**Protein content of normal human anal tissue collected at autopsy (1 to 365 of 2556)**

Histologically normal tissue from the anus was taken at autopsy, pooled, digested with trypsin and profiled by label-free LC-MS/MS. The anal region combines a lining epithelium with smooth muscle and the skeletal muscle of the external sphincter.

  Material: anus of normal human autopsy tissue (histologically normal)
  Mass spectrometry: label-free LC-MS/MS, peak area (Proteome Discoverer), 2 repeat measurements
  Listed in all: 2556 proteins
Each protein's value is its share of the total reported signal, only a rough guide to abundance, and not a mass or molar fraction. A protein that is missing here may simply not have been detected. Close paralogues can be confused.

1. Albumin (ALB): 6.3%
2. Hemoglobin subunit beta (HBB): 4%
3. Actin, aortic smooth muscle (ACTA2): 3.6%
4. Actin, cytoplasmic 1 (ACTB): 3.3%
5. Hemoglobin subunit delta (HBD): 2.5%
6. POTE ankyrin domain family member F (POTEF): 2.4%
7. Hemoglobin subunit alpha (HBA1): 2%
8. POTE ankyrin domain family member I (POTEI): 1.4%
9. POTE ankyrin domain family member J (POTEJ): 1.4%
10. Serotransferrin (TF): 1.4%
11. Beta-actin-like protein 2 (ACTBL2): 1.3%
12. Vimentin (VIM): 1%
13. Immunoglobulin heavy constant gamma 1 (IGHG1): 0.91%
14. Carbonic anhydrase 3 (CA3): 0.88%
15. Myoglobin (MB): 0.74%
16. Histone H4 (H4C1): 0.57%
17. Apolipoprotein A-I (APOA1): 0.56%
18. Histone H2A type 2-C (H2AC20): 0.54%
19. Histone H2A type 1-C (H2AC6): 0.54%
20. Tropomyosin alpha-3 chain (TPM3): 0.5%
21. Fatty acid-binding protein 5 (FABP5): 0.5%
22. Immunoglobulin heavy constant gamma 3 (IGHG3): 0.48%
23. Tropomyosin beta chain (TPM2): 0.47%
24. Tropomyosin alpha-1 chain (TPM1): 0.47%
25. Tropomyosin alpha-4 chain (TPM4): 0.46%
26. Alpha-enolase (ENO1): 0.45%
27. Alpha-1-antitrypsin (SERPINA1): 0.45%
28. Pyruvate kinase PKM (PKM): 0.44%
29. Glutathione S-transferase P (GSTP1): 0.43%
30. Glyceraldehyde-3-phosphate dehydrogenase (GAPDH): 0.42%
31. Hemopexin (HPX): 0.37%
32. Annexin A2 (ANXA2): 0.37%
33. Histone H2B type 1-A (H2BC1): 0.36%
34. Profilin-1 (PFN1): 0.36%
35. 14-3-3 protein zeta/delta (YWHAZ): 0.35%
36. Histone H2A type 2-B (H2AC21): 0.34%
37. Filamin-A (FLNA): 0.33%
38. Myosin regulatory light chain 2, ventricular/cardiac muscle isoform (MYL2): 0.33%
39. Creatine kinase M-type (CKM): 0.32%
40. Histone H2AX (H2AX): 0.32%
41. Desmin (DES): 0.31%
42. Heat shock protein HSP 90-alpha (HSP90AA1): 0.31%
43. Histone H2B type 1-K (H2BC12): 0.3%
44. Histone H2B type 3-B (H2BC26): 0.3%
45. Heat shock protein HSP 90-beta (HSP90AB1): 0.29%
46. Collagen alpha-3(VI) chain (COL6A3): 0.27%
47. Four and a half LIM domains protein 1 (FHL1): 0.27%
48. Heat shock cognate 71 kDa protein (HSPA8): 0.26%
49. Heat shock-related 70 kDa protein 2 (HSPA2): 0.26%
50. Peripherin (PRPH): 0.26%
51. Fibrillin-1 (FBN1): 0.26%
52. Fibrinogen beta chain (FGB): 0.26%
53. Myosin light chain 3 (MYL3): 0.26%
54. Fibrinogen gamma chain (FGG): 0.26%
55. Histone H2A.Z (H2AZ1): 0.25%
56. Glial fibrillary acidic protein (GFAP): 0.25%
57. Pyruvate kinase PKLR (PKLR): 0.25%
58. Keratin, type II cuticular Hb5 (KRT85): 0.23%
59. Guanine nucleotide-binding protein G(olf) subunit alpha (GNAL): 0.23%
60. Guanine nucleotide-binding protein subunit alpha-12 (GNA12): 0.23%
61. Guanine nucleotide-binding protein G(t) subunit alpha-2 (GNAT2): 0.23%
62. Guanine nucleotide-binding protein subunit alpha-13 (GNA13): 0.23%
63. Collagen alpha-1(VI) chain (COL6A1): 0.23%
64. Immunoglobulin heavy constant gamma 4 (IGHG4): 0.23%
65. Heat shock 70 kDa protein 1B (HSPA1B): 0.22%
66. Phosphoglycerate mutase 1 (PGAM1): 0.22%
67. Beta-enolase (ENO3): 0.22%
68. L-lactate dehydrogenase C chain (LDHC): 0.22%
69. Protein S100-A6 (S100A6): 0.22%
70. Alpha-2-macroglobulin (A2M): 0.22%
71. Tubulin alpha-1C chain (TUBA1C): 0.22%
72. Heat shock 70 kDa protein 1-like (HSPA1L): 0.21%
73. Heat shock 70 kDa protein 6 (HSPA6): 0.21%
74. ATP synthase F(1) complex subunit beta, mitochondrial (ATP5F1B): 0.21%
75. Triosephosphate isomerase (TPI1): 0.21%
76. Peroxiredoxin-2 (PRDX2): 0.21%
77. Peptidyl-prolyl cis-trans isomerase A (PPIA): 0.21%
78. Heat shock protein beta-1 (HSPB1): 0.2%
79. Vitamin D-binding protein (GC): 0.2%
80. 14-3-3 protein sigma (SFN): 0.2%
81. Collagen alpha-2(VI) chain (COL6A2): 0.2%
82. Tubulin alpha-3D chain (TUBA3D): 0.2%
83. Myosin-7 (MYH7): 0.19%
84. Peroxiredoxin-1 (PRDX1): 0.19%
85. Phosphoglycerate kinase 1 (PGK1): 0.19%
86. 14-3-3 protein epsilon (YWHAE): 0.19%
87. Immunoglobulin kappa constant (IGKC): 0.19%
88. Immunoglobulin heavy constant alpha 1 (IGHA1): 0.19%
89. Alpha-actinin-1 (ACTN1): 0.18%
90. Lumican (LUM): 0.18%
91. Calmodulin-2 (CALM2): 0.18%
92. Alpha-actinin-4 (ACTN4): 0.18%
93. L-lactate dehydrogenase A chain (LDHA): 0.18%
94. Tubulin alpha-4A chain (TUBA4A): 0.17%
95. Elongation factor 1-alpha 1 (EEF1A1): 0.17%
96. Gamma-enolase (ENO2): 0.17%
97. Tubulin alpha-8 chain (TUBA8): 0.16%
98. Immunoglobulin heavy constant gamma 2 (IGHG2): 0.16%
99. Malate dehydrogenase, mitochondrial (MDH2): 0.16%
100. Myosin light chain 4 (MYL4): 0.16%
101. Macrophage migration inhibitory factor (MIF): 0.16%
102. Heat shock protein 75 kDa, mitochondrial (TRAP1): 0.16%
103. Fructose-bisphosphate aldolase A (ALDOA): 0.16%
104. Transgelin (TAGLN): 0.15%
105. All-trans-retinol dehydrogenase [NAD(+)] ADH1B (ADH1B): 0.15%
106. Myosin light polypeptide 6 (MYL6): 0.15%
107. Endoplasmic reticulum chaperone BiP (HSPA5): 0.15%
108. Fibrinogen alpha chain (FGA): 0.15%
109. Gelsolin (GSN): 0.15%
110. Myosin light chain 1/3, skeletal muscle isoform (MYL1): 0.15%
111. Malate dehydrogenase, cytoplasmic (MDH1): 0.15%
112. Biglycan (BGN): 0.15%
113. Cystatin-B (CSTB): 0.14%
114. 14-3-3 protein gamma (YWHAG): 0.14%
115. L-lactate dehydrogenase B chain (LDHB): 0.14%
116. Prolargin (PRELP): 0.13%
117. Phosphoglycerate mutase 2 (PGAM2): 0.13%
118. 14-3-3 protein theta (YWHAQ): 0.13%
119. Phosphatidylethanolamine-binding protein 1 (PEBP1): 0.13%
120. 14-3-3 protein beta/alpha (YWHAB): 0.13%
121. Myosin light chain 6B (MYL6B): 0.13%
122. 14-3-3 protein eta (YWHAH): 0.13%
123. Elongation factor 1-alpha 2 (EEF1A2): 0.12%
124. Superoxide dismutase [Cu-Zn] (SOD1): 0.12%
125. Immunoglobulin lambda constant 7 (IGLC7): 0.12%
126. Haptoglobin (HP): 0.12%
127. Myosin-6 (MYH6): 0.12%
128. Protein S100-A4 (S100A4): 0.12%
129. Alpha-actinin-2 (ACTN2): 0.12%
130. Keratin, type II cytoskeletal 7 (KRT7): 0.11%
131. Keratin, type II cytoskeletal 8 (KRT8): 0.11%
132. Complement C3 (C3): 0.11%
133. Troponin C, slow skeletal and cardiac muscles (TNNC1): 0.11%
134. Myosin regulatory light chain 11 (MYL11): 0.11%
135. Immunoglobulin lambda constant 2 (IGLC2): 0.11%
136. Annexin A5 (ANXA5): 0.11%
137. Calmodulin-like protein 5 (CALML5): 0.11%
138. Histone H1.4 (H1-4): 0.11%
139. Histone H1.3 (H1-3): 0.11%
140. Rho GDP-dissociation inhibitor 1 (ARHGDIA): 0.11%
141. ATP synthase F(1) complex subunit alpha, mitochondrial (ATP5F1A): 0.11%
142. Alcohol dehydrogenase 1A (ADH1A): 0.11%
143. Galectin-1 (LGALS1): 0.1%
144. Ceruloplasmin (CP): 0.1%
145. Calmodulin-like protein 3 (CALML3): 0.1%
146. Decorin (DCN): 0.1%
147. Myosin-1 (MYH1): 0.1%
148. Myosin-3 (MYH3): 0.1%
149. Apolipoprotein A-II (APOA2): 0.099%
150. Fibrillin-2 (FBN2): 0.098%
151. Myosin-2 (MYH2): 0.097%
152. Keratin, type II cytoskeletal 79 (KRT79): 0.095%
153. Alpha-internexin (INA): 0.095%
154. Neurofilament light polypeptide (NEFL): 0.095%
155. Neurofilament medium polypeptide (NEFM): 0.095%
156. Guanine nucleotide-binding protein G(i) subunit alpha-2 (GNAI2): 0.094%
157. Kininogen-1 (KNG1): 0.094%
158. Keratin, type II cytoskeletal 6A (KRT6A): 0.093%
159. Keratin, type II cytoskeletal 5 (KRT5): 0.093%
160. Keratin, type II cytoskeletal 6B (KRT6B): 0.092%
161. Caveolae-associated protein 1 (CAVIN1): 0.092%
162. Filamin-C (FLNC): 0.091%
163. Myosin-4 (MYH4): 0.091%
164. Neuroblast differentiation-associated protein AHNAK (AHNAK): 0.09%
165. Cysteine and glycine-rich protein 1 (CSRP1): 0.089%
166. Protein S100-A11 (S100A11): 0.089%
167. Guanine nucleotide-binding protein G(o) subunit alpha (GNAO1): 0.088%
168. Apolipoprotein A-IV (APOA4): 0.087%
169. Guanine nucleotide-binding protein G(i) subunit alpha-1 (GNAI1): 0.086%
170. Guanine nucleotide-binding protein G(i) subunit alpha-3 (GNAI3): 0.086%
171. Serpin B5 (SERPINB5): 0.086%
172. Filamin-B (FLNB): 0.085%
173. Alcohol dehydrogenase 1C (ADH1C): 0.084%
174. Chloride intracellular channel protein 1 (CLIC1): 0.083%
175. Dihydropyrimidinase-related protein 2 (DPYSL2): 0.083%
176. Serum amyloid P-component (APCS): 0.082%
177. Thymosin beta-4 (TMSB4X): 0.081%
178. Guanine nucleotide-binding protein G(s) subunit alpha isoforms XLas (GNAS): 0.081%
179. Creatine kinase B-type (CKB): 0.079%
180. Tubulin beta-2A chain (TUBB2A): 0.079%
181. Tubulin beta-4B chain (TUBB4B): 0.079%
182. Tubulin beta-2B chain (TUBB2B): 0.079%
183. Tubulin beta chain (TUBB): 0.079%
184. Adenylyl cyclase-associated protein 1 (CAP1): 0.079%
185. Prelamin-A/C (LMNA): 0.077%
186. Bombesin receptor-activated protein C6orf89 (C6orf89): 0.077%
187. Haptoglobin-related protein (HPR): 0.077%
188. Alpha-1-acid glycoprotein 1 (ORM1): 0.077%
189. Tryptase alpha/beta-1 (TPSAB1): 0.076%
190. Tubulin beta-3 chain (TUBB3): 0.075%
191. Peroxiredoxin-5, mitochondrial (PRDX5): 0.074%
192. Alpha-2-HS-glycoprotein (AHSG): 0.074%
193. Putative uncharacterized protein MYH16 (MYH16): 0.073%
194. Myosin-13 (MYH13): 0.072%
195. Endoplasmin (HSP90B1): 0.072%
196. Ubiquitin-like modifier-activating enzyme 1 (UBA1): 0.071%
197. Talin-1 (TLN1): 0.071%
198. Tubulin beta-6 chain (TUBB6): 0.071%
199. Transforming growth factor-beta-induced protein ig-h3 (TGFBI): 0.071%
200. Protein disulfide-isomerase (P4HB): 0.07%
201. Large ribosomal subunit protein P2 (RPLP2): 0.07%
202. Vinculin (VCL): 0.069%
203. Poly(rC)-binding protein 1 (PCBP1): 0.069%
204. Annexin A1 (ANXA1): 0.069%
205. Heterogeneous nuclear ribonucleoprotein K (HNRNPK): 0.068%
206. Immunoglobulin lambda-like polypeptide 5 (IGLL5): 0.067%
207. Calsequestrin-1 (CASQ1): 0.067%
208. Calreticulin (CALR): 0.066%
209. Glucose-6-phosphate isomerase (GPI): 0.066%
210. Myosin-8 (MYH8): 0.065%
211. Carbonic anhydrase 1 (CA1): 0.065%
212. E3 ubiquitin-protein ligase MYCBP2 (MYCBP2): 0.064%
213. EH domain-containing protein 2 (EHD2): 0.063%
214. Tubulin beta-4A chain (TUBB4A): 0.063%
215. Aldehyde dehydrogenase 1A1 (ALDH1A1): 0.062%
216. Extracellular superoxide dismutase [Cu-Zn] (SOD3): 0.062%
217. Beta-2-glycoprotein 1 (APOH): 0.061%
218. Large ribosomal subunit protein P1 (RPLP1): 0.061%
219. Ribonuclease inhibitor (RNH1): 0.061%
220. Pregnancy zone protein (PZP): 0.061%
221. Carbonyl reductase [NADPH] 1 (CBR1): 0.06%
222. Transitional endoplasmic reticulum ATPase (VCP): 0.06%
223. Cellular retinoic acid-binding protein 2 (CRABP2): 0.06%
224. Fructose-bisphosphate aldolase C (ALDOC): 0.059%
225. Elongation factor 2 (EEF2): 0.059%
226. Calponin-1 (CNN1): 0.059%
227. Fibulin-2 (FBLN2): 0.058%
228. WD repeat-containing protein 1 (WDR1): 0.058%
229. Glycogen phosphorylase, muscle form (PYGM): 0.057%
230. Protein S100-A2 (S100A2): 0.057%
231. Peroxiredoxin-6 (PRDX6): 0.057%
232. Aldehyde dehydrogenase, mitochondrial (ALDH2): 0.057%
233. CD81 antigen (CD81): 0.057%
234. Protein disulfide-isomerase A3 (PDIA3): 0.057%
235. CD9 antigen (CD9): 0.055%
236. Histone H1.1 (H1-1): 0.054%
237. Histone H1t (H1-6): 0.054%
238. Glutamate dehydrogenase 1, mitochondrial (GLUD1): 0.054%
239. Alpha-actinin-3 (ACTN3): 0.053%
240. Heat shock protein beta-6 (HSPB6): 0.053%
241. Cofilin-1 (CFL1): 0.052%
242. Thioredoxin (TXN): 0.05%
243. Annexin A6 (ANXA6): 0.05%
244. Inter-alpha-trypsin inhibitor heavy chain H2 (ITIH2): 0.05%
245. Clusterin (CLU): 0.05%
246. Complement C4-A (C4A): 0.049%
247. Complement C4-B (C4B): 0.049%
248. Phosphoglycerate kinase 2 (PGK2): 0.049%
249. Neurofilament heavy polypeptide (NEFH): 0.049%
250. Complement factor B (CFB): 0.048%
251. Alpha-crystallin B chain (CRYAB): 0.048%
252. Glycogen phosphorylase, brain form (PYGB): 0.048%
253. Caveolin-1 (CAV1): 0.048%
254. Ras GTPase-activating-like protein IQGAP1 (IQGAP1): 0.047%
255. Moesin (MSN): 0.047%
256. Thioredoxin-dependent peroxide reductase, mitochondrial (PRDX3): 0.047%
257. Glutamate dehydrogenase 2, mitochondrial (GLUD2): 0.047%
258. Filaggrin (FLG): 0.046%
259. Dihydropyrimidinase-related protein 3 (DPYSL3): 0.046%
260. Myosin-11 (MYH11): 0.045%
261. Ezrin (EZR): 0.045%
262. Septin-2 (SEPTIN2): 0.045%
263. Peptidyl-prolyl cis-trans isomerase B (PPIB): 0.045%
264. F-actin-capping protein subunit alpha-1 (CAPZA1): 0.044%
265. Troponin T, slow skeletal muscle (TNNT1): 0.044%
266. Parkinson disease protein 7 (PARK7): 0.044%
267. Small ribosomal subunit protein uS9 (RPS16): 0.044%
268. Trifunctional enzyme subunit beta, mitochondrial (HADHB): 0.044%
269. 6-phosphogluconate dehydrogenase, decarboxylating (PGD): 0.044%
270. 60 kDa heat shock protein, mitochondrial (HSPD1): 0.043%
271. Glycogen phosphorylase, liver form (PYGL): 0.043%
272. Heterogeneous nuclear ribonucleoprotein D-like (HNRNPDL): 0.042%
273. Radixin (RDX): 0.042%
274. Poly(rC)-binding protein 2 (PCBP2): 0.042%
275. Tetranectin (CLEC3B): 0.042%
276. High mobility group protein B1 (HMGB1): 0.042%
277. Transgelin-2 (TAGLN2): 0.041%
278. Poly(rC)-binding protein 3 (PCBP3): 0.041%
279. Rab GDP dissociation inhibitor beta (GDI2): 0.041%
280. Galectin-7 (LGALS7): 0.04%
281. Aconitate hydratase, mitochondrial (ACO2): 0.04%
282. Trifunctional enzyme subunit alpha, mitochondrial (HADHA): 0.04%
283. Small ribosomal subunit protein uS3 (RPS3): 0.04%
284. Cornifin-B (SPRR1B): 0.039%
285. Elongation factor 1-delta (EEF1D): 0.039%
286. X-ray repair cross-complementing protein 6 (XRCC6): 0.039%
287. Synaptic vesicle membrane protein VAT-1 homolog (VAT1): 0.039%
288. Cofilin-2 (CFL2): 0.038%
289. Elafin (PI3): 0.038%
290. Carbonyl reductase [NADPH] 3 (CBR3): 0.038%
291. Plectin (PLEC): 0.037%
292. GTP-binding nuclear protein Ran (RAN): 0.037%
293. Heterogeneous nuclear ribonucleoprotein A/B (HNRNPAB): 0.037%
294. Alcohol dehydrogenase class-3 (ADH5): 0.036%
295. Hsc70-interacting protein (ST13): 0.036%
296. Spectrin alpha chain, non-erythrocytic 1 (SPTAN1): 0.036%
297. Xaa-Pro aminopeptidase 3 (XPNPEP3): 0.036%
298. Cysteine and glycine-rich protein 3 (CSRP3): 0.036%
299. Periostin (POSTN): 0.035%
300. Serpin B4 (SERPINB4): 0.035%
301. Dihydropyrimidinase-related protein 1 (CRMP1): 0.035%
302. Tubulin polymerization-promoting protein family member 3 (TPPP3): 0.035%
303. Septin-14 (SEPTIN14): 0.035%
304. Myomesin-2 (MYOM2): 0.035%
305. Alpha-1-antichymotrypsin (SERPINA3): 0.034%
306. Fascin (FSCN1): 0.034%
307. Elongation factor 1-beta (EEF1B2): 0.034%
308. Alpha-1B-glycoprotein (A1BG): 0.034%
309. Delta(3,5)-Delta(2,4)-dienoyl-CoA isomerase, mitochondrial (ECH1): 0.034%
310. Myosin-9 (MYH9): 0.034%
311. Cytochrome c oxidase subunit 2 (MT-CO2): 0.033%
312. Non-selective voltage-gated ion channel VDAC2 (VDAC2): 0.033%
313. Clathrin heavy chain 1 (CLTC): 0.033%
314. Large ribosomal subunit protein uL5 (RPL11): 0.033%
315. Putative heat shock protein HSP 90-beta-3 (HSP90AB3P): 0.033%
316. Coagulation factor XIII A chain (F13A1): 0.033%
317. Ras-related protein Rab-35 (RAB35): 0.032%
318. Ras-related protein Rab-15 (RAB15): 0.032%
319. Transketolase (TKT): 0.032%
320. Complement factor H (CFH): 0.032%
321. Versican core protein (VCAN): 0.031%
322. Stress-70 protein, mitochondrial (HSPA9): 0.031%
323. Protein S100-A8 (S100A8): 0.031%
324. Large ribosomal subunit protein uL11 (RPL12): 0.031%
325. Neutrophil defensin 3 (DEFA3): 0.031%
326. Large ribosomal subunit protein uL14 (RPL23): 0.031%
327. Transaldolase (TALDO1): 0.031%
328. F-actin-capping protein subunit alpha-2 (CAPZA2): 0.031%
329. Collagen alpha-1(XIV) chain (COL14A1): 0.031%
330. Histidine--tRNA ligase, mitochondrial (HARS2): 0.031%
331. Eukaryotic translation initiation factor 5A-1 (EIF5A): 0.031%
332. Septin-7 (SEPTIN7): 0.031%
333. Isocitrate dehydrogenase [NADP], mitochondrial (IDH2): 0.031%
334. Kelch-like protein 41 (KLHL41): 0.03%
335. Serpin B3 (SERPINB3): 0.03%
336. Large ribosomal subunit protein uL10 (RPLP0): 0.03%
337. Calpain-2 catalytic subunit (CAPN2): 0.03%
338. Heterogeneous nuclear ribonucleoprotein D0 (HNRNPD): 0.03%
339. ADP/ATP translocase 4 (SLC25A31): 0.03%
340. Plastin-3 (PLS3): 0.03%
341. Spectrin beta chain, non-erythrocytic 1 (SPTBN1): 0.029%
342. EGF-containing fibulin-like extracellular matrix protein 1 (EFEMP1): 0.029%
343. Metallothionein-1G (MT1G): 0.029%
344. Myosin-7B (MYH7B): 0.029%
345. Serpin H1 (SERPINH1): 0.029%
346. Carbonic anhydrase 2 (CA2): 0.029%
347. Myosin-binding protein C, slow-type (MYBPC1): 0.029%
348. Protein AMBP (AMBP): 0.029%
349. Prothrombin (F2): 0.028%
350. Heterogeneous nuclear ribonucleoproteins C1/C2 (HNRNPC): 0.028%
351. Myosin-14 (MYH14): 0.028%
352. Septin-8 (SEPTIN8): 0.028%
353. Puromycin-sensitive aminopeptidase (NPEPPS): 0.028%
354. Serine/threonine-protein phosphatase 2A 65 kDa regulatory subunit A alpha isoform (PPP2R1A): 0.028%
355. Thioredoxin domain-containing protein 17 (TXNDC17): 0.028%
356. Large ribosomal subunit protein eL8 (RPL7A): 0.028%
357. Ras-related protein Rab-1A (RAB1A): 0.027%
358. Ras-related protein Rab-1B (RAB1B): 0.027%
359. Peroxiredoxin-4 (PRDX4): 0.027%
360. Caspase-14 (CASP14): 0.027%
361. CD59 glycoprotein (CD59): 0.027%
362. Neutral alpha-glucosidase AB (GANAB): 0.027%
363. Aldo-keto reductase family 1 member B10 (AKR1B10): 0.027%
364. Septin-6 (SEPTIN6): 0.027%
365. D-3-phosphoglycerate dehydrogenase (PHGDH): 0.027%

Skeletal-muscle proteins such as carbonic anhydrase 3, myoglobin and creatine kinase M appear near the top beside smooth-muscle actin, tropomyosins and desmin, consistent with a sample rich in sphincter muscle. Plasma proteins and hemoglobin are also prominent, reflecting the blood content of autopsy tissue.